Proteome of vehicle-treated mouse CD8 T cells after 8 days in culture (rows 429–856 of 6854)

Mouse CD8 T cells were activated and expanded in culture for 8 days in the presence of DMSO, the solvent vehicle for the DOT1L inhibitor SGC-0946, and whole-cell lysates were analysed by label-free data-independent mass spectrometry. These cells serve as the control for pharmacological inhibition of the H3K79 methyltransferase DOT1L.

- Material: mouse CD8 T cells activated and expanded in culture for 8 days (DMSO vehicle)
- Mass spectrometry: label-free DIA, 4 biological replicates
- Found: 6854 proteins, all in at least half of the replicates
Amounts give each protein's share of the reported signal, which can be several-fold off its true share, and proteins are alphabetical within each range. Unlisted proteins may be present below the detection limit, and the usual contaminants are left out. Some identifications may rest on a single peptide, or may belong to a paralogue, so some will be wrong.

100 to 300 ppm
- Aacs
- Abcf1
- Acaa1a
- Acads
- Acly
- Acot7
- Acp1
- Acsf2
- Actl6a
- Actr1a/Actr1b
- Actr3b/Actr3
- Adh5
- Adrm1
- Adss2
- Aifm1
- Aip
- Ak2
- Aldh18a1
- Aldh9a1
- Aldoc/Aldoa
- Anp32e
- Anxa11
- Anxa5
- Ap2s1
- Aprt
- Arf4/Arf1/Arf5
- Arhgap1
- Arhgap45
- Arhgef12
- Arl6ip5
- Arl8b
- Arpc5l
- Arrb2
- Arsb
- Atp2a2
- Atp2a3
- Atp5f1e
- Atp5mj
- Atp6v1a
- B4galnt1
- Baz1b
- Blmh
- Btf3
- Bub3
- Bzw1
- Bzw2
- Calu
- Capg
- Caprin1
- Capza2
- Casp3
- Cat
- Cbfb
- Cbx5
- Ccdc71
- Cct5
- Cd3d
- Cd8b
- Cdc37
- Cdc42
- Cdc5l
- Cdipt
- Cdk1
- Cdv3
- Celf2
- Cept1
- Chd4
- Chd5/Chd4
- Cnn2
- Cnpy2
- Coa3
- Copa
- Cox6b1
- Cox7a2
- Crkl
- Cse1l
- Csnk2a1
- Ctsa
- Ctsc
- Cyb5a
- Cyb5b
- Cyc1
- Cyfip2/Cyfip1
- Cyria/Cyrib
- Dars1
- Dazap1
- Dbi
- Ddt
- Ddx39b
- Ddx6
- Dek
- Dhfr
- Dhx15
- Dhx9
- Dkc1
- Dlat
- Dld
- Dnajc3
- Dnajc9
- Dnm2
- Dnmt1
- Dock2
- Eif2s1
- Eif2s2
- Eif2s3x/Eif2s3y
- Eif3a
- Eif3b
- Eif3c
- Eif3d
- Eif3f
- Eif3g
- Eif3k
- Eif4b
- Eif4g1
- Eif4h
- Eif6
- Elavl1
- Emb
- Eprs1
- Erp44
- Esd
- Etf1
- Evl
- Ewsr1
- Fam162a
- Fbll1
- Fen1
- Fh
- Fkbp2
- Fkbp3
- Fkbp4
- Flna
- Fmnl1
- Fth1
- Ftl1
- Fubp1
- Fus
- G3bp2/G3bp1
- Galk1
- Gar1
- Gars1
- Gatad2a
- Gdi1/Gdi2
- Glrx
- Glrx3
- Gls
- Gmfb/Gmfg
- Gpi
- Grap2
- Grpel1
- Gsr
- Gsto1
- Gvin1
- Gzma
- H2ac21
- Hadh
- Hadhb
- Hars1
- Has1
- Hcfc1
- Hcls1
- Hdgf
- Hexb
- Hk1
- Hk2/Hk1/Hkdc1
- Hnrnpa0
- Hnrnpul2
- Hsd17b10
- Hsd17b12
- Hsd17b4
- Hspa4
- Hyou1
- Ide
- Ifitm1
- Ifngr1
- Ikzf3/Ikzf1/Ikzf4
- Il16
- Immt
- Impa1
- Ipo5
- Iqgap1
- Itgb2
- Jak1
- Kars1
- Lasp1
- Letm1
- Lig1
- Limd2
- Lnpep
- Lonp1
- Lta4h
- Luc7l2/Luc7l
- Lypla2
- Mad2l1
- Magoh/Magohb
- Man2b2
- Manf
- Mapk1/Mapk3
- Mapre1
- Mat2a
- Mcm4
- Mcm6
- Mical1
- Mlec
- Mrpl12
- Msh6
- Mta2
- Mtarc2
- Mtatp8
- Mtch2
- Mtdh
- Myg1
- Naa15
- Naca
- Nans
- Nap1l1
- Nasp
- Nat10
- Ndufa13
- Ndufb10
- Ndufb11
- Ndufb8
- Ndufs1
- Ndufs3
- Ndufv2
- Nherf1
- Nme2
- Nop2
- Npc2
- Npm3
- Nras/Kras
- Nsun2
- Nudt5
- Numa1
- Nup155
- Nup210
- Nup85
- Nutf2
- Ogdh
- Pafah1b1
- Paics
- Parp1
- Pdcd11
- Pdcd6ip
- Pdhb
- Pdlim1
- Pebp1
- Pfkl/Pfkm/Pfkp
- Pfkp
- Pgls
- Pls1/Lcp1
- Pmpcb/Uqcrc1
- Ppa1
- Ppie
- Ppil1
- Ppp2cb/Ppp2ca
- Ppp2r1a
- Prdx2
- Prdx5
- Prkar1a
- Prkcsh
- Prmt1
- Prpf19
- Prpf6
- Prpf8
- Psap
- Psat1
- Psma2
- Psma3
- Psma5
- Psmb2
- Psmb3
- Psmb4
- Psmb6
- Psmb8
- Psmc2
- Psmc3
- Psmc4/Psmc1/Psmc5
- Psmc5
- Psmc6
- Psmd11
- Psmd12
- Psmd13
- Psmd14
- Psmd3
- Ptbp2
- Ptpn1
- Puf60
- Pwp2
- Pycard
- Qdpr
- Rab18
- Rab1a/Rab1b
- Rab1b
- Rab27a
- Rab2a/Rab2b
- Rab3d/Rab8a/Rab8b
- Rab5c/Rab5b/Rab5a
- Raly
- Rars1
- Rbbp7
- Rbm14
- Rbm28
- Rbm8a
- Rcc1
- Rcc2
- Rfc4
- Rfc5
- Rhoa
- Rnh1
- Rpa1
- Rpa2
- Rpl36a
- Rpl37a
- Rpl38
- Rpl9
- Rps10
- Rps29
- Rras/Rras2
- Rsl1d1
- Rtcb
- Ruvbl1
- Ruvbl2
- S100a13
- S100a4
- Safb
- Sar1a/Sar1b
- Sarnp
- Scp2
- Sec11a
- Sec22b
- Sec61a1
- Septin1
- Septin11/Septin6
- Septin6
- Septin7
- Septin9
- Sf1
- Sf3a1
- Sf3a3
- Sf3b1
- Sf3b3
- Sfxn1
- Shmt1/Shmt2
- Slc25a11
- Slc25a12
- Smarca4
- Smarca5
- Smarcb1
- Smarcd2
- Smc1a
- Smc2
- Smc3
- Snd1
- Snrnp200
- Snrnp70
- Snrpa1
- Snrpd2
- Snrpf
- Snu13
- Sod2
- Son
- Spcs2
- Srrt
- Srsf10
- Srsf6
- Ssb
- Ssbp1
- Ssr1
- Ssr4
- St13
- Sting1
- Stip1
- Stk17b
- Stk3/Stk4
- Stoml2
- Stt3a
- Sub1
- Suclg1
- Sumo1
- Sun2
- Supt16h
- Taldo1
- Tap1
- Tap2
- Tbca
- Tcea1
- Thrap3
- Tln1
- Tmed10
- Tmed9
- Tmem30a
- Tmod3
- Tmprss13
- Tmx3
- Tomm40
- Top1
- Top2b
- Tor1aip1
- Tpt1
- Trmt112
- Twf2
- Txn
- Txndc12
- U2af1
- U2af2
- Ube2d3/Ube2d2/Ube2d2b
- Ube2i
- Ube2v1/Ube2v2
- Uchl5
- Uggt1
- Upf1
- Uqcrc2
- Uqcrfs1
- Uqcrq
- Utp6
- Vars1
- Vasp
- Vps35
- Vps4b/Fignl1/Vps4a
- Wars1
- Wdr12
- Wipf1
- Xpo1
- Ywhab
- Ywhaq
- Zap70
- Znf207